**DDX42 – ATP-dependent RNA helicase DDX42 in Homo sapiens [Q86XP3] (entries 1 to 240 of 963)**

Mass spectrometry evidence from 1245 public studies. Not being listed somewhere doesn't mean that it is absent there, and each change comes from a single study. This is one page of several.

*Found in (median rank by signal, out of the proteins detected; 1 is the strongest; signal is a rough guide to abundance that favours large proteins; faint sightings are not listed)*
- Flp-In 293 cells: no. 210 of 7700 (1 study)
- D283 Med cells: no. 290 of 9600 (1 study)
- RC-K8 cells: no. 290 of 7800 (1 study)
- cancer cell lines: no. 330 of 6900 (2 studies, 170 to 490)
- SU.86.86 cells: no. 350 of 7900 (1 study)
- CHP-212 cells: no. 180 of 1900 (1 study)
- KYSE-270 cells: no. 380 of 8300 (1 study)
- SNU-C5 cells (Homo sapiens with Escherichia coli): no. 400 of 9100 (1 study)
- 1BR3-hTERT cells: no. 360 of 7400 (1 study)
- COR-L24 cells: no. 400 of 8500 (1 study)
- SNU-C5 cells: no. 390 of 8000 (1 study)
- KBM-7 cells: no. 440 of 7500 (1 study)
- Flp-In T-REx 293 cells: no. 490 of 8300 (1 study)
- TEX cells: no. 480 of 6800 (1 study)
- Merkel cell carcinoma xenograft tumor (Homo sapiens with Mus musculus): no. 620 of 11000 (1 study)
- VM-Cub-1 cells: no. 290 of 2400 (1 study)
- giant cell tumor of bone cells: no. 500 of 7000 (1 study)
- mesangial cells: no. 500 of 6800 (1 study)
- 1321N1 cells: no. 660 of 11000 (1 study)
- A549 cells (Homo sapiens with Human adenovirus C serotype 5): no. 490 of 5600 (1 study)
- stem cell-derived cerebral organoids: no. 490 of 5600 (1 study)
- TT cells: no. 600 of 8100 (1 study)
- NALM-6 cells: no. 600 of 8100 (1 study)
- osteosarcoma cells: no. 560 of 7100 (1 study)
- MOLT-4 cells: no. 500 of 5600 (2 studies, 330 to 660)
- iPSC-derived neural cells: no. 610 of 8300 (1 study)
- embryonic stem cells: no. 570 of 7100 (6 studies, 380 to 1300)
- tumor: no. 540 of 6200 (1 study)
- VL-17A cells: no. 550 of 6100 (1 study)
- LM2 cells: no. 600 of 7400 (1 study)
- embryoid bodies: no. 600 of 7200 (1 study)
- GSC456 glioblastoma stem cells: no. 590 of 7000 (1 study)
- MEL202 R625G-DEG cells: no. 630 of 7900 (1 study)
- ovarian clear cell carcinoma cells: no. 560 of 6100 (1 study)
- 1411H cells: no. 340 of 2100 (1 study)
- SCC13 cells: no. 500 of 4400 (1 study)
- MKL-1 cells (Homo sapiens with Merkel cell polyomavirus): no. 480 of 3900 (1 study)
- UM-UC-3 cells: no. 490 of 4100 (2 studies, 380 to 610)
- iPSC-derived neuronal cells: no. 680 of 7600 (1 study)
- LS180 cells: no. 810 of 11000 (1 study)
- OCI-Ly1 cells: no. 690 of 7900 (1 study)
- cervical squamous cell carcinoma cells: no. 620 of 6300 (1 study)
- SW1710 cells: no. 400 of 2500 (1 study)
- MCF7 and T47D cells: no. 690 of 7400 (1 study)
- GP2d cells: no. 640 of 6200 (1 study)
- fibroblasts (Homo sapiens with Human betaherpesvirus 5): no. 700 of 6900 (1 study)
- NCI-H1568 cells: no. 710 of 7200 (1 study)
- RKO cells: no. 610 of 5200 (9 studies, middle half 550 to 760)
- NB1 cells: no. 780 of 8300 (2 studies, 610 to 940)
- A549 cells (Homo sapiens with Simian adenovirus Y25 with Severe acute respiratory syndrome coronavirus 2): no. 680 of 6400 (1 study)
- HBLAK cells: no. 420 of 2400 (1 study)
- Hep3B2.1-7 cells: no. 700 of 6600 (1 study)
- N/TERT-1 keratinocytes: no. 720 of 6900 (1 study)
- gastric cancer cell lines: no. 760 of 7500 (1 study)
- fibroblasts (Homo sapiens with Murine respirovirus): no. 750 of 7300 (1 study)
- neural stem cells: no. 810 of 8400 (2 studies, 620 to 1000)
- MDA-MB-435 cells: no. 400 of 2000 (1 study)
- MAST109 cells: no. 820 of 8700 (1 study)
- medulloblastoma: no. 780 of 7700 (2 studies, 700 to 860)
- induced pluripotent stem cells: no. 760 of 7200 (19 studies, middle half 580 to 920)
- AC16 cells (Homo sapiens with Severe acute respiratory syndrome coronavirus 2): no. 590 of 4400 (1 study)
- TIG-3 cells: no. 730 of 6700 (1 study)
- HK-2 cells (Homo sapiens with Severe acute respiratory syndrome coronavirus 2): no. 600 of 4300 (1 study)
- Mast97 cells: no. 850 of 8700 (1 study)
- lentoid bodies: no. 860 of 8700 (1 study)
- pluripotent stem cells: no. 700 of 5600 (1 study)
- Kasumi-1 cells: no. 620 of 4500 (3 studies, 550 to 890)
- HCT116 cells: no. 660 of 5100 (34 studies, middle half 550 to 830)
- SK-N-BE(2) cells (Homo sapiens with Human alphaherpesvirus 3): no. 700 of 5600 (1 study)
- SK-N-SH cells (Homo sapiens with Severe acute respiratory syndrome coronavirus 2): no. 640 of 4600 (1 study)
- iPS cells: no. 540 of 3400 (5 studies, 520 to 940)
- CD34+ hematopoietic stem/progenitor cells: no. 800 of 7000 (1 study)
- HFFF-TERT fibroblasts (Homo sapiens with human cytomegalovirus): no. 720 of 5800 (1 study)
- NT2-D1 cells: no. 660 of 4800 (1 study)
- HCCLM3 cells: no. 730 of 5800 (1 study)
- A2780 cells: no. 750 of 6100 (4 studies, 420 to 870)
- Huh7 cells (Homo sapiens with SARS coronavirus): no. 780 of 6500 (1 study)
- lymphoblastoid cells: no. 580 of 3600 (2 studies, 160 to 1000)
- WaGa cells (Homo sapiens with Merkel cell polyomavirus): no. 620 of 4200 (1 study)
- medulloblastoma tumor: no. 880 of 8300 (1 study)
- acute myeloid leukemia cells: no. 640 of 4300 (1 study)
- peripheral blood leukemia cells: no. 740 of 5600 (3 studies, 650 to 850)
- KCNR cells: no. 920 of 8700 (1 study)
- NCI-H23 cells: no. 730 of 5400 (2 studies, 730 to 740)
- peripheral blood AML blasts: no. 740 of 5500 (1 study)
- K029A cells: no. 810 of 6600 (1 study)
- SW1463 cells: no. 930 of 8600 (1 study)
- A549 cells (Homo sapiens with Influenza A virus): no. 840 of 7100 (4 studies, 550 to 1200)
- A-498 cells: no. 740 of 5300 (2 studies, 680 to 810)
- testis: no. 770 of 5700 (1 study)
- T2 cells: no. 700 of 4700 (1 study)
- HAP1 cells: no. 860 of 7000 (12 studies, middle half 580 to 1000)
- RS4;11 cells: no. 790 of 5800 (1 study)
- SH-SY5Y cells: no. 880 of 7100 (15 studies, middle half 700 to 1100)
- H9 embryonic stem cells: no. 710 of 4600 (1 study)
- A549 cells (Homo sapiens with Severe acute respiratory syndrome coronavirus 2): no. 670 of 4100 (4 studies, 520 to 1300)
- HMC3 cells: no. 940 of 8100 (2 studies, 910 to 980)
- peripheral blood mononuclear cells: no. 820 of 6100 (4 studies, 270 to 2300)
- RD cells (Homo sapiens with Enterovirus A71): no. 540 of 2600 (1 study)
- lymphoma cell lines: no. 1000 of 9100 (1 study)
- SW480 cells: no. 850 of 6500 (9 studies, middle half 830 to 1200)
- HEK293A cells: no. 710 of 4400 (1 study)
- cultured breast cell line: no. 890 of 6900 (1 study)
- IMR-32 cells: no. 600 of 3200 (1 study)
- C-28/I2 cells: no. 670 of 3800 (1 study)
- NIH:OVCAR-3 cells: no. 760 of 4900 (1 study)
- MD55A3 cells: no. 950 of 7700 (1 study)
- HLE-B3 cells: no. 740 of 4600 (1 study)
- SIG-M5 cells: no. 830 of 5800 (1 study)
- EA.hy926 cells: no. 970 of 7900 (2 studies, 730 to 1200)
- NLF cells: no. 660 of 3600 (1 study)
- T-ALL cells: no. 770 of 4800 (2 studies, 680 to 860)
- 92-1 cells: no. 600 of 2900 (1 study)
- SUM159PT cells: no. 830 of 5600 (6 studies, 530 to 1800)
- mammary epithelial and breast cancer cell lines: no. 730 of 4300 (1 study)
- LN-229 cells: no. 600 of 2900 (1 study)
- NT2 cells: no. 880 of 6100 (2 studies, 800 to 970)
- SW1990 cells: no. 950 of 7000 (1 study)
- ACHN cells: no. 670 of 3400 (1 study)
- hESC-derived organoids: no. 960 of 7200 (1 study)
- JeKo-1 cells: no. 850 of 5500 (1 study)
- A549-hACE2 cells (Homo sapiens with Severe acute respiratory syndrome coronavirus 2): no. 940 of 6700 (1 study)
- HepAD38 cells: no. 760 of 4400 (1 study)
- osteoblasts: no. 960 of 7100 (1 study)
- LNCaP cells: no. 890 of 6000 (7 studies, 500 to 1500)
- SET-2 cells: no. 890 of 5900 (1 study)
- OCI-AML3 cells: no. 760 of 4300 (3 studies, 360 to 990)
- A549-hACE2 cells: no. 950 of 6700 (1 study)
- AML cells: no. 890 of 5800 (4 studies, 620 to 1900)
- A549 cells (Homo sapiens with Influenza B virus): no. 860 of 5300 (1 study)
- THP-1 macrophages (Homo sapiens with Vaccinia virus): no. 1000 of 7200 (1 study)
- tumor pericytes: no. 880 of 5600 (1 study)
- T-REx-293 cells: no. 990 of 7100 (2 studies, 730 to 1200)
- OKF6/TERT1 cells: no. 760 of 4100 (1 study)
- ALL-SIL cells: no. 680 of 3300 (1 study)
- pancreatic neuroendocrine neoplasm: no. 990 of 7000 (1 study)
- fibroblasts (Homo sapiens with human cytomegalovirus): no. 970 of 6600 (1 study)
- SeAx cells: no. 700 of 3500 (1 study)
- spleen: no. 680 of 3200 (1 study)
- DLD-1 cells: no. 740 of 3800 (9 studies, middle half 690 to 860)
- CD4+CCR6+ T cells: no. 840 of 5000 (1 study)
- lung endothelial cells: no. 1100 of 8500 (1 study)
- PSN1 cells: no. 1100 of 8900 (1 study)
- A549-ACE2 cells (Homo sapiens with Severe acute respiratory syndrome coronavirus 2): no. 910 of 5700 (3 studies, 560 to 1200)
- PEER cells: no. 700 of 3400 (1 study)
- SKOV3-IP1 cells: no. 960 of 6300 (1 study)
- CHME3 cells: no. 740 of 3800 (1 study)
- cultured cancer cells: no. 1100 of 8300 (1 study)
- HT-1080 cells: no. 860 of 5000 (5 studies, 530 to 2200)
- SKM-1 cells: no. 940 of 6000 (1 study)
- HEK293 cells: no. 940 of 5900 (48 studies, middle half 780 to 1200)
- HepG2 cells: no. 940 of 5800 (21 studies, middle half 700 to 1200)
- RERF-LC-KJ cells: no. 700 of 3300 (1 study)
- KMS-34 cells: no. 840 of 4700 (1 study)
- CD4+ T cells: no. 880 of 5200 (4 studies, 510 to 1700)
- LOUCY cells: no. 740 of 3600 (1 study)
- A549 cells: no. 970 of 6200 (30 studies, middle half 750 to 1300)
- SW620 cells: no. 880 of 5000 (6 studies, 600 to 1600)
- SK-N-BE(2) cells: no. 1000 of 6600 (2 studies, 650 to 1400)
- A549-ACE2 cells: no. 930 of 5700 (3 studies, 520 to 1200)
- DAOY cells: no. 960 of 5900 (2 studies, 740 to 1200)
- MCF7-TR cells: no. 440 of 1300 (1 study)
- LNCaP AI cells: no. 1000 of 6700 (1 study)
- VCaP cells: no. 990 of 6300 (2 studies, 900 to 1100)
- PeTa cells: no. 760 of 3700 (1 study)
- PNT1A cells: no. 920 of 5300 (1 study)
- HD-MB03 cells: no. 830 of 4300 (2 studies, 710 to 950)
- kidney endothelial cells: no. 1200 of 8500 (1 study)
- brain endothelial cells: no. 1200 of 8500 (1 study)
- Huh1 cells: no. 970 of 5900 (2 studies, 560 to 1400)
- Caco-2 cells (Homo sapiens with Severe acute respiratory syndrome coronavirus 2): no. 900 of 5100 (4 studies, 660 to 1100)
- 293T cells (Homo sapiens with Severe acute respiratory syndrome coronavirus 2): no. 1100 of 7600 (1 study)
- HT-29 cells: no. 1100 of 7100 (6 studies, 510 to 2400)
- BJ-5ta cells: no. 1000 of 6400 (1 study)
- NBL-S cells: no. 800 of 3900 (1 study)
- PLB-985 cells: no. 990 of 5900 (1 study)
- UT-7 cells: no. 980 of 5900 (1 study)
- ME-1 cells: no. 980 of 5800 (1 study)
- EOL-1 cells: no. 980 of 5900 (1 study)
- pancreatic cancer cells: no. 1000 of 6300 (3 studies, 840 to 1800)
- Huh7 cells (Homo sapiens with Severe acute respiratory syndrome coronavirus 2): no. 990 of 5900 (2 studies, 760 to 1200)
- ChiPS4 cells: no. 800 of 3900 (1 study)
- HPB-ALL cells: no. 740 of 3200 (1 study)
- MCF7 cells: no. 860 of 4400 (34 studies, middle half 630 to 1100)
- OECM-1 cells: no. 1100 of 6700 (1 study)
- LP-1 cells: no. 1200 of 8100 (1 study)
- peripheral blood leukocytes: no. 830 of 4100 (1 study)
- JJN-3 cells: no. 1200 of 8400 (1 study)
- mammary xenograft tumor (Homo sapiens with Mus musculus): no. 1200 of 8100 (1 study)
- OCI-AML2 cells: no. 940 of 5200 (2 studies, 780 to 1100)
- BT12 cells: no. 630 of 2400 (1 study)
- QBI-293 cells: no. 1100 of 7000 (1 study)
- HPNE cells: no. 920 of 4900 (1 study)
- kidney tubular epithelial cells: no. 1300 of 9200 (1 study)
- SNU-423 cells: no. 1100 of 6600 (1 study)
- U-87 MG cells: no. 1100 of 7400 (3 studies, 1000 to 2000)
- HPAC cells: no. 860 of 4300 (2 studies, 740 to 980)
- HEK293 Flp-In cells: no. 1200 of 8400 (1 study)
- MV4-11 cells: no. 1100 of 6300 (6 studies, 870 to 1400)
- CD34+ bone marrow cells: no. 850 of 4100 (1 study)
- Expi293F cells: no. 770 of 3400 (1 study)
- Huh7 cells (Homo sapiens with MERS coronavirus): no. 1100 of 6900 (1 study)
- BT-549 cells: no. 1000 of 5900 (4 studies, 760 to 1900)
- low-grade serous ovarian carcinoma cell lines: no. 980 of 5500 (1 study)
- mobilized peripheral blood CD34+ cells: no. 1200 of 8300 (1 study)
- A673 cells: no. 1000 of 5900 (2 studies, 990 to 1100)
- hTERT RPE-1 cells: no. 1100 of 7100 (3 studies, 470 to 2000)
- skin tumor: no. 1100 of 6500 (1 study)
- neural progenitor cells: no. 1000 of 5700 (5 studies, 810 to 1400)
- induced neurons: no. 1000 of 5900 (5 studies, 710 to 1800)
- MelJuSo cells: no. 960 of 5000 (2 studies, 880 to 1000)
- CCRF-CEM cells: no. 810 of 3600 (1 study)
- SW48 cells: no. 780 of 3400 (1 study)
- Patu-T cells: no. 710 of 2800 (1 study)
- A1847 cells: no. 900 of 4400 (1 study)
- MIA PaCa-2 cells: no. 970 of 5100 (13 studies, middle half 710 to 1200)
- U1 cells (Homo sapiens with Human immunodeficiency virus 1): no. 1100 of 6400 (1 study)
- IGROV1 cells: no. 980 of 5200 (1 study)
- SK-BR-3 cells: no. 1000 of 5600 (3 studies, 810 to 1200)
- KM12 cells: no. 1000 of 5500 (2 studies, 830 to 1200)
- naive pluripotent stem cells: no. 900 of 4300 (1 study)
- iPSC-derived myoblasts: no. 1000 of 5700 (1 study)
- KM12L4a cells: no. 1000 of 5600 (1 study)
- JHOC-5 cells: no. 1100 of 6900 (2 studies, 1100 to 1200)
- astrocytes (Homo sapiens with Human immunodeficiency virus 1 with Severe acute respiratory syndrome coronavirus 2): no. 1000 of 5600 (1 study)
- HSB-2 cells: no. 790 of 3300 (1 study)
- trophectoderm-like cells: no. 1300 of 8600 (1 study)
- HUVEC-CS cells: no. 1100 of 5900 (1 study)
- KG-1 cells: no. 1100 of 6000 (1 study)
- Panc 10.05 cells: no. 1000 of 5500 (1 study)
- cardiac endothelial cells: no. 1300 of 8400 (1 study)
- memory T cells: no. 1000 of 5500 (1 study)
- SD-1 cells: no. 1000 of 5700 (1 study)
- iPSC-derived midbrain progenitor cells: no. 1100 of 6700 (1 study)
- SUIT-2.028 cells: no. 580 of 1700 (1 study)
- Hs 578T cells: no. 1000 of 5600 (2 studies, 840 to 1200)
- neuroblastoma cells: no. 860 of 3800 (1 study)
- Caco-2 cells: no. 1000 of 5200 (5 studies, 530 to 1900)
- OVCAR-3 cells: no. 1200 of 7300 (3 studies, 960 to 1500)
- KG-1a cells: no. 1100 of 6000 (1 study)